== Anthranilate synthase (trpE) in Rhizobium favelukesii ==

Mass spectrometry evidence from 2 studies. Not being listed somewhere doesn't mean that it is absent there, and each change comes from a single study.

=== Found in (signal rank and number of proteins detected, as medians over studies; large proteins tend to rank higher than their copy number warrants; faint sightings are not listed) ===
• cultured cells	#410 of 3300 (1 study)

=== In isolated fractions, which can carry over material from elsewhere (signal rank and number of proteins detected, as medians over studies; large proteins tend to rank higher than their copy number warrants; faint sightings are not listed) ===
• cultured cells, cytosol	#220 of 1800 (1 study)
• cultured cells, membranes	#290 of 2800 (1 study)